## Mus musculus Kif18a – Kinesin-like protein KIF18A [Q91WD7]

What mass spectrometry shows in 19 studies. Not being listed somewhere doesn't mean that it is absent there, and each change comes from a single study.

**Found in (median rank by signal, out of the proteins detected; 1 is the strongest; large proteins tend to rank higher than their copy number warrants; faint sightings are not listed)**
* spermatogonia — rank 2500 of 4600 (1 study)
* NIH-3T3 cells — rank 3000 of 5700 (1 study)
* anterior presomitic mesoderm — rank 3700 of 7500 (1 study)
* somites — rank 3800 of 7500 (1 study)
* posterior presomitic mesoderm — rank 3900 of 7400 (1 study)
* embryonic fibroblasts — rank 4000 of 7700 (1 study)
* embryonic stem cells — rank 4000 of 6800 (5 studies, 1800 to 4700)
* lymph node T cells — rank 4900 of 7000 (1 study)

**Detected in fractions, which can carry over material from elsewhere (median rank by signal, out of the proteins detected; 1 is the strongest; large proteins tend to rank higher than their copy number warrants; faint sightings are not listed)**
* embryonic stem cells, chromatin — rank 1200 of 5400 (2 studies, 600 to 1800)

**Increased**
* anti-IgM (40 h) vs naive — B cells purified from lymph nodes of adult C57BL/6 mice — quantified only in IgM (n=3)
* anti-IgM + anti-CD40 + IL-4 (40 h) vs naive — B cells purified from lymph nodes of adult C57BL/6 mice — quantified only in IgM + CD40 + IL-4 (n=3)
* anti-IgM + IL-4 (40 h) vs naive — B cells purified from lymph nodes of adult C57BL/6 mice — quantified only in IgM + IL-4 (n=3)
* FOXK1 overexpression vs empty vector, both activated with CD3/CD28 for 48 h — primary CD4+ T cells from mice transduced with a Foxk1 vector vs primary CD4+ T cells from mice transduced with an empty vector — 1.7× (n=4)
* CD3/CD28 stimulation for 48 h vs not stimulated, Foxk1 knockout — CD8+ T cells from wild-type mice — quantified only in KO 48 h (n=4)
* hypoxia vs normoxia, wild type — murine T cells — 1.6× (n=4)

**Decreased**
* late 1-cell embryo vs MII oocyte — mouse oocytes and preimplantation embryos — quantified only in MII oocyte (n=3)

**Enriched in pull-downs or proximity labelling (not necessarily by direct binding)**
* HA-IKZF1 wild-type pull-down vs control cells pull-down — anti-HA pull-downs from mouse B3 pre-B cells — quantified only in IKZF1 wild type (n=3)

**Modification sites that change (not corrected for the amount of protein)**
* S2 phosphorylation (Q91WD7): etoposide (0.5 µM, 4 h) vs untreated — mouse embryonic stem cells grown in SILAC medium — 1.9× higher (n=2)
* S744 phosphorylation (Q91WD7): etoposide (0.5 µM, 4 h) vs untreated — mouse embryonic stem cells grown in SILAC medium — 2.1× lower (n=2)
* S744 phosphorylation (Q91WD7): day 3 vs day 1 after plating, wild-type Erk1 — mouse NIH3T3 cell clones stably expressing human Erk1 — 4.4× lower (n=3)